Proteins co-purifying with human CCT2 translated alone in rabbit reticulocyte lysate

CCT (TRiC) is the cytosolic chaperonin, a double ring of eight different subunits that folds actin, tubulin and many other proteins. Individually synthesised subunits that fail to assemble are recognised by quality control and degraded. TwinStrep-tagged human CCT2 was translated in rabbit reticulocyte lysate, captured on StrepTactin under native conditions and compared with mock translations; rabbit proteins are named by their human counterparts.

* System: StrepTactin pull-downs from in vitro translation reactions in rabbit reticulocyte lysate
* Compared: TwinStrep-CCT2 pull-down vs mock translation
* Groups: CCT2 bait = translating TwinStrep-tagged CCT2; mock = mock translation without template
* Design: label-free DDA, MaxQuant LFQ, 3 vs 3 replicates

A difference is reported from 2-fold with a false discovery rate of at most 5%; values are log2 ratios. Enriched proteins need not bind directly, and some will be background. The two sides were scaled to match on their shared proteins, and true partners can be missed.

Of 139 proteins tested, 7 were enriched.

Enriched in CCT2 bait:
* CCT2 — +13.3, 3/3 agree, q=3e-05
* CAD — +3.4, 3/3 agree, q=3e-05
* TCP1 — +2.6, 3/3 agree, q=0.02

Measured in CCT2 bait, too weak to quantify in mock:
* ZNRD2 — 3/3 replicates
* GAPDH — 3/3 replicates
* RPLP2 — 3/3 replicates
* RPL23A — 3/3 replicates

Few proteins pass the enrichment test: ZNRD2, a small adaptor that links orphan CCT subunits to the ubiquitin ligase HERC2, was detected only with the bait, alongside CAD and the CCT1 subunit TCP1.